ENOSF1 – Mitochondrial enolase superfamily member 1 in Bos taurus

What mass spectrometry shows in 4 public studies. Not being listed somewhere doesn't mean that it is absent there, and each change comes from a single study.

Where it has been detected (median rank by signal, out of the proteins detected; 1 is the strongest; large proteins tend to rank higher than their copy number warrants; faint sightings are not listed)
  kidney: no. 430 of 5200 (1 study)
  liver: no. 240 of 720 (1 study)
  submandibular gland: no. 1700 of 3100 (1 study)
  arcuate nucleus: no. 2300 of 4300 (1 study)